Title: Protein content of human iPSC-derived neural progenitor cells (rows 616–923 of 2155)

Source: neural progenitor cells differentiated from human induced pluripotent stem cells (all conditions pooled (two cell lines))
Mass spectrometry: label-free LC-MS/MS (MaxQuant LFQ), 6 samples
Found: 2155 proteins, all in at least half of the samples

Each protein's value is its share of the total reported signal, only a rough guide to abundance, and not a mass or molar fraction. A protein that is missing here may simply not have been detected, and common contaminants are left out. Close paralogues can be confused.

Rank	Symbol	Protein	Amount (%)	Found in
616	PSMD7	26S proteasome non-ATPase regulatory subunit 7	0.016	6/6
617	MSH2	DNA mismatch repair protein Msh2	0.016	6/6
618	MCM2	DNA replication licensing factor MCM2	0.016	6/6
619	IPO7	Importin-7	0.016	6/6
620	IQGAP1	Ras GTPase-activating-like protein IQGAP1	0.016	6/6
621	PSMD3	26S proteasome non-ATPase regulatory subunit 3	0.016	6/6
622	ATP1A3	Sodium/potassium-transporting ATPase subunit alpha-3	0.016	6/6
623	COX5B	Cytochrome c oxidase subunit 5B, mitochondrial	0.015	6/6
624	GNS	N-acetylglucosamine-6-sulfatase	0.015	6/6
625	DLD	Dihydrolipoyl dehydrogenase, mitochondrial	0.015	6/6
626	CPSF7	Cleavage and polyadenylation specificity factor subunit 7	0.015	6/6
627	ZYX	Zyxin	0.015	6/6
628	RPL18A	Large ribosomal subunit protein eL20	0.015	6/6
629	MSI1	RNA-binding protein Musashi homolog 1	0.015	6/6
630	KPNA4	Importin subunit alpha-3	0.015	6/6
631	MAP1LC3B/MAP1LC3B2	Microtubule-associated protein 1 light chain 3 beta	0.015	6/6
632	PSMB4	Proteasome subunit beta type-4	0.015	6/6
633	HMGA2	High mobility group protein HMGI-C	0.015	6/6
634	PAFAH1B1	Platelet-activating factor acetylhydrolase IB subunit beta	0.015	6/6
635	NUDT21	Cleavage and polyadenylation specificity factor subunit 5	0.015	6/6
636	PSME1	Proteasome activator complex subunit 1	0.015	6/6
637	ARPC1A	Actin-related protein 2/3 complex subunit 1A	0.015	6/6
638	SNRPG/SNRPGP15	Small nuclear ribonucleoprotein G	0.015	6/6
639	RBM4	RNA-binding protein 4	0.015	6/6
640	TOP1	DNA topoisomerase 1	0.015	6/6
641	ECHS1	Enoyl-CoA hydratase, mitochondrial	0.015	6/6
642	EIF4H	Eukaryotic translation initiation factor 4H	0.015	6/6
643	MCM4	DNA replication licensing factor MCM4	0.015	6/6
644	TXNDC17	Thioredoxin domain-containing protein 17	0.015	6/6
645	RPL36A	Large ribosomal subunit protein eL42	0.015	6/6
646	LRRC59	Leucine-rich repeat-containing protein 59	0.015	6/6
647	EIF1AX/EIF1AY	Eukaryotic translation initiation factor 1A, X-chromosomal	0.014	6/6
648	RPL36	Large ribosomal subunit protein eL36	0.014	6/6
649	ATP5PO	ATP synthase peripheral stalk subunit OSCP, mitochondrial	0.014	6/6
650	SH3BGRL3	SH3 domain-binding glutamic acid-rich-like protein 3	0.014	6/6
651	FKBP1A	Peptidyl-prolyl cis-trans isomerase FKBP1A	0.014	6/6
652	TUBB6	Tubulin beta-6 chain	0.014	6/6
653	PFDN6	Prefoldin subunit 6	0.014	6/6
654	SARS1	Serine--tRNA ligase, cytoplasmic	0.014	6/6
655	WARS1	Tryptophan--tRNA ligase, cytoplasmic	0.014	6/6
656	RAB10	Ras-related protein Rab-10	0.014	6/6
657	PPP2R2A	Serine/threonine-protein phosphatase 2A 55 kDa regulatory subunit B alpha isoform	0.014	6/6
658	G3BP2	Ras GTPase-activating protein-binding protein 2	0.014	6/6
659	RBM3	RNA-binding protein 3	0.014	6/6
660	STOML2	Stomatin-like protein 2, mitochondrial	0.014	6/6
661	IARS1	Isoleucine--tRNA ligase, cytoplasmic	0.014	6/6
662	DUT	Deoxyuridine 5'-triphosphate nucleotidohydrolase, mitochondrial	0.014	6/6
663	CNP	2',3'-cyclic-nucleotide 3'-phosphodiesterase	0.014	6/6
664	CHD4	Chromodomain-helicase-DNA-binding protein 4	0.014	6/6
665	PRPF19	Pre-mRNA-processing factor 19	0.014	6/6
666	DDX21	Nucleolar RNA helicase 2	0.014	6/6
667	RAB2A	Ras-related protein Rab-2A	0.014	6/6
668	AKAP12	A-kinase anchor protein 12	0.014	6/6
669	EDF1	Endothelial differentiation-related factor 1	0.014	6/6
670	UTRN	Utrophin	0.013	3/6
671	FLNB	Filamin-B	0.013	6/6
672	PSMC1	26S proteasome regulatory subunit 4	0.013	6/6
673	CTSD	Cathepsin D	0.013	6/6
674	DARS1	Aspartate--tRNA ligase, cytoplasmic	0.013	6/6
675	UGDH	UDP-glucose 6-dehydrogenase	0.013	6/6
676	MARCKS	Myristoylated alanine-rich C-kinase substrate	0.013	6/6
677	UBQLN1	Ubiquilin-1	0.013	6/6
678	DNAJA2	DnaJ homolog subfamily A member 2	0.013	6/6
679	SMARCA4	SWI/SNF-related matrix-associated actin-dependent regulator of chromatin subfamily A member 4	0.013	6/6
680	GLOD4	Glyoxalase domain-containing protein 4	0.013	6/6
681	ETFB	Electron transfer flavoprotein subunit beta	0.013	6/6
682	NSFL1C	NSFL1 cofactor p47	0.013	6/6
683	SRBD1	S1 RNA-binding domain-containing protein 1	0.013	6/6
684	DNAJA1	DnaJ homolog subfamily A member 1	0.013	6/6
685	BTF3	Transcription factor BTF3	0.013	6/6
686	CKMT1A	Creatine kinase U-type, mitochondrial	0.013	4/6
687	TPD52L2	Tumor protein D54	0.013	6/6
688	DBNL	Drebrin-like protein	0.013	6/6
689	TIA1	Cytotoxic granule associated RNA binding protein TIA1	0.013	6/6
690	CMPK1	UMP-CMP kinase	0.013	6/6
691	CARHSP1	Calcium-regulated heat-stable protein 1	0.013	6/6
692	ARPC4	Actin-related protein 2/3 complex subunit 4	0.013	6/6
693	LARS1	Leucine--tRNA ligase, cytoplasmic	0.013	6/6
694	ETF1	Eukaryotic peptide chain release factor subunit 1	0.013	6/6
695	EIF3B	Eukaryotic translation initiation factor 3 subunit B	0.013	6/6
696	HDLBP	Vigilin	0.013	6/6
697	CKAP5	Cytoskeleton-associated protein 5	0.013	6/6
698	QPRT	Nicotinate-nucleotide pyrophosphorylase [carboxylating]	0.013	5/6
699	PTBP2	Polypyrimidine tract-binding protein 2	0.013	6/6
700	ETFA	Electron transfer flavoprotein subunit alpha, mitochondrial	0.013	6/6
701	ALDH2	Aldehyde dehydrogenase, mitochondrial	0.012	6/6
702	APMAP	Adipocyte plasma membrane-associated protein	0.012	6/6
703	AK1	Adenylate kinase isoenzyme 1	0.012	6/6
704	HP1BP3	Heterochromatin protein 1-binding protein 3	0.012	6/6
705	H1-3	Histone H1.3	0.012	6/6
706	KARS1	Lysine--tRNA ligase	0.012	6/6
707	CAPNS1	Calpain small subunit 1	0.012	6/6
708	BZW2	eIF5-mimic protein 1	0.012	6/6
709	GMFB	Glia maturation factor beta	0.012	6/6
710	RPL21	Large ribosomal subunit protein eL21	0.012	6/6
711	SEC22B	Vesicle-trafficking protein SEC22b	0.012	6/6
712	ECH1	Delta(3,5)-Delta(2,4)-dienoyl-CoA isomerase, mitochondrial	0.012	6/6
713	CHMP4B	Charged multivesicular body protein 4b	0.012	6/6
714	RBM39	RNA-binding protein 39	0.012	6/6
715	PREP	Prolyl endopeptidase	0.012	6/6
716	PFAS	Phosphoribosylformylglycinamidine synthase	0.012	6/6
717	ALDH7A1	Alpha-aminoadipic semialdehyde dehydrogenase	0.012	6/6
718	SRSF11	Serine/arginine-rich splicing factor 11	0.012	6/6
719	TCEA1	Transcription elongation factor A protein 1	0.012	6/6
720	CDC5L	Cell division cycle 5-like protein	0.012	6/6
721	BZW1	eIF5-mimic protein 2	0.012	6/6
722	PSMB3	Proteasome subunit beta type-3	0.012	6/6
723	AKR1B1	Aldo-keto reductase family 1 member B1	0.012	6/6
724	CTPS1	CTP synthase 1	0.012	6/6
725	FLNC	Filamin-C	0.012	6/6
726	PNN	Pinin	0.012	6/6
727	MCM6	DNA replication licensing factor MCM6	0.012	6/6
728	ARF4	ADP-ribosylation factor 4	0.012	5/6
729	TOP2B	DNA topoisomerase 2-beta	0.012	6/6
730	PSMB2	Proteasome subunit beta type-2	0.012	6/6
731	TRAP1	Heat shock protein 75 kDa, mitochondrial	0.012	6/6
732	ACIN1	Apoptotic chromatin condensation inducer in the nucleus	0.011	6/6
733	GOT1	Aspartate aminotransferase, cytoplasmic	0.011	6/6
734	SCP2	Sterol carrier protein 2	0.011	6/6
735	TARS1	Threonine--tRNA ligase 1, cytoplasmic	0.011	6/6
736	SGTA	Small glutamine-rich tetratricopeptide repeat-containing protein alpha	0.011	6/6
737	F8W031	DUF3456 domain-containing protein	0.011	6/6
738	DLST	Dihydrolipoyllysine-residue succinyltransferase component of 2-oxoglutarate dehydrogenase complex, mitochondrial	0.011	6/6
739	SRRM2	Serine/arginine repetitive matrix protein 2	0.011	6/6
740	IDI1	Isopentenyl-diphosphate Delta-isomerase 1	0.011	6/6
741	SNX3	Sorting nexin-3	0.011	6/6
742	ATP5PF	ATP synthase peripheral stalk subunit F6, mitochondrial	0.011	6/6
743	EIF2S1	Eukaryotic translation initiation factor 2 subunit 1	0.011	6/6
744	RO60	RNA-binding protein RO60	0.011	6/6
745	SNRPA1	U2 small nuclear ribonucleoprotein A'	0.011	6/6
746	ACTR2	Actin-related protein 2	0.011	6/6
747	BOLA2	BolA-like protein 2	0.011	6/6
748	HACD3	Very-long-chain (3R)-3-hydroxyacyl-CoA dehydratase 3	0.011	6/6
749	PDHB	Pyruvate dehydrogenase E1 component subunit beta, mitochondrial	0.011	6/6
750	ENAH	Protein enabled homolog	0.011	6/6
751	NOLC1	Nucleolar and coiled-body phosphoprotein 1	0.011	6/6
752	CHD1	Chromodomain-helicase-DNA-binding protein 1	0.011	5/6
753	VBP1	Prefoldin subunit 3	0.011	6/6
754	VAPA	Vesicle-associated membrane protein-associated protein A	0.011	6/6
755	DDX6	Probable ATP-dependent RNA helicase DDX6	0.011	6/6
756	PSMB1	Proteasome subunit beta type-1	0.011	6/6
757	ALDH18A1	Delta-1-pyrroline-5-carboxylate synthase	0.011	6/6
758	PSMD14	26S proteasome non-ATPase regulatory subunit 14	0.011	6/6
759	MEST	Mesoderm-specific transcript homolog protein	0.011	6/6
760	TNPO1	Transportin-1	0.011	6/6
761	FLOT1	Flotillin-1	0.011	6/6
762	SRRT	Serrate RNA effector molecule homolog	0.011	6/6
763	RCC1	Regulator of chromosome condensation	0.011	6/6
764	CSDE1	Cold shock domain-containing protein E1	0.011	6/6
765	OGFOD1	Prolyl 3-hydroxylase OGFOD1	0.011	6/6
766	FUBP3	Far upstream element-binding protein 3	0.011	6/6
767	AP2A2	AP-2 complex subunit alpha-2	0.011	6/6
768	LRRC47	Leucine-rich repeat-containing protein 47	0.011	6/6
769	TCERG1	Transcription elongation regulator 1	0.011	6/6
770	PSME3	Proteasome activator complex subunit 3	0.011	6/6
771	SNU13	NHP2-like protein 1	0.011	6/6
772	VDAC3	Non-selective voltage-gated ion channel VDAC3	0.011	6/6
773	CSTB	Cystatin-B	0.011	6/6
774	RAP1B/RAP1BL	Ras-related protein Rap-1b	0.01	6/6
775	PFDN5	Prefoldin subunit 5	0.01	6/6
776	LBR	Delta(14)-sterol reductase LBR	0.01	6/6
777	DPP3	Dipeptidyl peptidase 3	0.01	6/6
778	FEN1	Flap endonuclease 1	0.01	6/6
779	ATP5PB	ATP synthase peripheral stalk subunit b, mitochondrial	0.01	6/6
780	EWSR1	RNA-binding protein EWS	0.01	6/6
781	ERP44	Endoplasmic reticulum resident protein 44	0.01	6/6
782	LAMP1	Lysosome-associated membrane glycoprotein 1	0.01	6/6
783	SMARCE1	SWI/SNF-related matrix-associated actin-dependent regulator of chromatin subfamily E member 1	0.01	6/6
784	GSTO1	Glutathione S-transferase omega-1	0.01	6/6
785	UBE2M	NEDD8-conjugating enzyme Ubc12	0.01	6/6
786	DCTN1	Dynactin subunit 1	0.01	6/6
787	TOP2A	DNA topoisomerase 2-alpha	0.01	6/6
788	SAFB	Scaffold attachment factor B1	0.01	6/6
789	HDAC2	Histone deacetylase 2	0.01	6/6
790	AP2B1	AP-2 complex subunit beta	0.01	6/6
791	TXNL1	Thioredoxin-like protein 1	0.01	6/6
792	ATAD3A/ATAD3B	ATPase family AAA domain-containing protein 3A	0.01	6/6
793	CTTN	Src substrate cortactin	0.01	6/6
794	EIF3L	Eukaryotic translation initiation factor 3 subunit L	0.01	6/6
795	APEH	Acylamino-acid-releasing enzyme	0.0099	6/6
796	SPARC	SPARC	0.0098	6/6
797	PFDN1	Prefoldin subunit 1	0.0098	6/6
798	CAPN2	Calpain-2 catalytic subunit	0.0098	5/6
799	PDCD6	Programmed cell death protein 6	0.0097	6/6
800	UGP2	UTP--glucose-1-phosphate uridylyltransferase	0.0097	6/6
801	MAPK1	Mitogen-activated protein kinase 1	0.0097	5/6
802	HADHB	Trifunctional enzyme subunit beta, mitochondrial	0.0097	6/6
803	PSMD12	26S proteasome non-ATPase regulatory subunit 12	0.0096	6/6
804	GRHPR	Glyoxylate reductase/hydroxypyruvate reductase	0.0096	6/6
805	CASP7	Caspase-7	0.0096	3/6
806	UBE2D3/UBE2D2	Ubiquitin-conjugating enzyme E2 D3	0.0095	6/6
807	EIF3G	Eukaryotic translation initiation factor 3 subunit G	0.0095	6/6
808	PABPC4	Polyadenylate-binding protein 4	0.0095	6/6
809	SH3GL1	Endophilin-A2	0.0094	6/6
810	PDAP1	28 kDa heat- and acid-stable phosphoprotein	0.0094	6/6
811	STK10	Serine/threonine-protein kinase 10	0.0094	6/6
812	RANGAP1	Ran GTPase-activating protein 1	0.0094	6/6
813	ARPC2	Actin-related protein 2/3 complex subunit 2	0.0093	6/6
814	MYDGF	Myeloid-derived growth factor	0.0093	6/6
815	TP53BP1	TP53-binding protein 1	0.0093	6/6
816	VAT1L	Synaptic vesicle membrane protein VAT-1 homolog-like	0.0093	6/6
817	CTBP1	C-terminal-binding protein 1	0.0092	6/6
818	SUMO1	Small ubiquitin-related modifier 1	0.0092	6/6
819	DNM1L	Dynamin-1-like protein	0.0092	6/6
820	CDC37	Hsp90 co-chaperone Cdc37	0.0092	6/6
821	COPG1	Coatomer subunit gamma-1	0.0092	6/6
822	CYFIP2	Cytoplasmic FMR1-interacting protein 2	0.0092	6/6
823	KTN1	Kinectin	0.0092	6/6
824	ESD	S-formylglutathione hydrolase	0.0091	6/6
825	BAX	Apoptosis regulator BAX	0.0091	6/6
826	ITGB1	Integrin beta-1	0.0091	6/6
827	EIF3D	Eukaryotic translation initiation factor 3 subunit D	0.0091	6/6
828	CYB5B	Cytochrome b5 type B	0.0091	6/6
829	HUWE1	E3 ubiquitin-protein ligase HUWE1	0.0091	6/6
830	LONP1	Lon protease homolog, mitochondrial	0.009	6/6
831	UBE2I	SUMO-conjugating enzyme UBC9	0.009	6/6
832	NOP56	Nucleolar protein 56	0.009	6/6
833	EIF4G2	Eukaryotic translation initiation factor 4 gamma 2	0.0089	6/6
834	CFL2	Cofilin-2	0.0089	6/6
835	VAT1	Synaptic vesicle membrane protein VAT-1 homolog	0.0089	6/6
836	FAU	Ubiquitin-like FUBI-ribosomal protein eS30 fusion protein	0.0089	6/6
837	HPCAL1	Hippocalcin-like protein 1	0.0089	3/6
838	NOP58	Nucleolar protein 58	0.0088	6/6
839	GSS	Glutathione synthetase	0.0088	6/6
840	RPL37A	Large ribosomal subunit protein eL43	0.0088	6/6
841	SRP68	Signal recognition particle subunit SRP68	0.0087	6/6
842	GLG1	Golgi apparatus protein 1	0.0087	6/6
843	PRPSAP2	Phosphoribosyl pyrophosphate synthase-associated protein 2	0.0087	6/6
844	MYO1B	Unconventional myosin-Ib	0.0087	6/6
845	ME2	NAD-dependent malic enzyme, mitochondrial	0.0087	6/6
846	EIF1B	Eukaryotic translation initiation factor 1b	0.0087	6/6
847	PDCD6IP	Programmed cell death 6-interacting protein	0.0086	6/6
848	CSNK2B	Casein kinase II subunit beta	0.0086	6/6
849	RAB14	Ras-related protein Rab-14	0.0086	6/6
850	UBTF	Nucleolar transcription factor 1	0.0086	6/6
851	SLC3A2	Amino acid transporter heavy chain SLC3A2	0.0086	6/6
852	ACADM	Medium-chain specific acyl-CoA dehydrogenase, mitochondrial	0.0086	6/6
853	RAB5C	Ras-related protein Rab-5C	0.0086	6/6
854	SNRPF	Small nuclear ribonucleoprotein F	0.0085	6/6
855	GNPDA1	Glucosamine-6-phosphate deaminase 1	0.0085	6/6
856	ATP5MG	ATP synthase F(0) complex subunit g, mitochondrial	0.0085	6/6
857	PRDX4	Peroxiredoxin-4	0.0085	6/6
858	PSMD6	26S proteasome non-ATPase regulatory subunit 6	0.0085	6/6
859	NUCB1	Nucleobindin-1	0.0085	6/6
860	EIF3E	Eukaryotic translation initiation factor 3 subunit E	0.0084	6/6
861	NOMO1/NOMO2/NOMO3	BOS complex subunit NOMO1	0.0084	6/6
862	ENOPH1	Enolase-phosphatase E1	0.0084	6/6
863	SUGT1	Protein SGT1 homolog	0.0084	6/6
864	EIF1	Eukaryotic translation initiation factor 1	0.0083	6/6
865	ABHD10	Palmitoyl-protein thioesterase ABHD10, mitochondrial	0.0083	6/6
866	AIFM1	Apoptosis-inducing factor 1, mitochondrial	0.0083	6/6
867	COPZ1	Coatomer subunit zeta-1	0.0082	6/6
868	UQCRC2	Cytochrome b-c1 complex subunit 2, mitochondrial	0.0082	6/6
869	TFG	Protein TFG	0.0082	6/6
870	COPS4	COP9 signalosome complex subunit 4	0.0081	6/6
871	SLC1A3	Excitatory amino acid transporter 1	0.0081	6/6
872	PPID	Peptidyl-prolyl cis-trans isomerase D	0.0081	6/6
873	CTNND1	Catenin delta-1	0.0081	6/6
874	DNAJC8	DnaJ homolog subfamily C member 8	0.0081	6/6
875	SSR4	Translocon-associated protein subunit delta	0.008	6/6
876	STT3A	Dolichyl-diphosphooligosaccharide--protein glycosyltransferase subunit STT3A	0.008	6/6
877	FMC1/LUC7L2	Protein FMC1 homolog	0.008	6/6
878	RPL29	Large ribosomal subunit protein eL29	0.008	6/6
879	EIF4E	Eukaryotic translation initiation factor 4E	0.0079	6/6
880	EIF3M	Eukaryotic translation initiation factor 3 subunit M	0.0079	6/6
881	PFDN4	Prefoldin subunit 4	0.0078	6/6
882	PRPF40A	Pre-mRNA-processing factor 40 homolog A	0.0078	6/6
883	BTF3L4	Transcription factor BTF3 homolog 4	0.0078	6/6
884	MAP2	Microtubule-associated protein 2	0.0078	6/6
885	GSPT1/GSPT2	Eukaryotic peptide chain release factor GTP-binding subunit ERF3A	0.0078	6/6
886	SSBP1	Single-stranded DNA-binding protein, mitochondrial	0.0078	6/6
887	CRKL	Crk-like protein	0.0077	6/6
888	SMC3	Structural maintenance of chromosomes protein 3	0.0077	6/6
889	ATP6V1E1	V-type proton ATPase subunit E 1	0.0077	6/6
890	NSF	Vesicle-fusing ATPase	0.0077	6/6
891	RARS1	Arginine--tRNA ligase, cytoplasmic	0.0076	6/6
892	B4DLN1	Mitochondrial dicarboxylate carrier	0.0076	6/6
893	DYNC1LI2	Cytoplasmic dynein 1 light intermediate chain 2	0.0076	6/6
894	SMC4	Structural maintenance of chromosomes protein 4	0.0076	6/6
895	ADD1	Alpha-adducin	0.0076	6/6
896	SMC1A	Structural maintenance of chromosomes protein 1A	0.0076	6/6
897	DDX19A/DDX19B	ATP-dependent RNA helicase DDX19A	0.0076	6/6
898	JPT2	Jupiter microtubule associated homolog 2	0.0076	6/6
899	RPS15	Small ribosomal subunit protein uS19	0.0076	6/6
900	TTYH3	Protein tweety homolog 3	0.0075	6/6
901	SRSF5	Serine/arginine-rich splicing factor 5	0.0075	6/6
902	SDHA	Succinate dehydrogenase [ubiquinone] flavoprotein subunit, mitochondrial	0.0074	6/6
903	NEFM	Neurofilament medium polypeptide	0.0074	6/6
904	TWF1	Twinfilin-1	0.0074	6/6
905	ATP5F1D	ATP synthase F(1) complex subunit delta, mitochondrial	0.0074	6/6
906	RAB18	Ras-related protein Rab-18	0.0074	6/6
907	SNRPE	Small nuclear ribonucleoprotein E	0.0074	6/6
908	PRCP	Lysosomal Pro-X carboxypeptidase	0.0073	6/6
909	MYL9	Myosin regulatory light polypeptide 9	0.0073	6/6
910	COPS3	COP9 signalosome complex subunit 3	0.0073	5/6
911	UBE2K	Ubiquitin-conjugating enzyme E2 K	0.0073	6/6
912	DNM1	Dynamin-1	0.0073	6/6
913	MYG1	MYG1 exonuclease	0.0073	6/6
914	CPNE3	Copine-3	0.0073	5/6
915	BUB3	Mitotic checkpoint protein BUB3	0.0073	6/6
916	SNRPB2	U2 small nuclear ribonucleoprotein B''	0.0073	6/6
917	GNAS	Guanine nucleotide-binding protein G(s) subunit alpha isoforms short	0.0072	6/6
918	RPRD1B	Regulation of nuclear pre-mRNA domain-containing protein 1B	0.0072	5/6
919	PSMD8	26S proteasome non-ATPase regulatory subunit 8	0.0072	6/6
920	COPB1	Coatomer subunit beta	0.0071	6/6
921	HNRNPH2	Heterogeneous nuclear ribonucleoprotein H2	0.0071	6/6
922	DNAJC9	DnaJ homolog subfamily C member 9	0.0071	6/6
923	ATP6V1G1	V-type proton ATPase subunit G 1	0.0071	6/6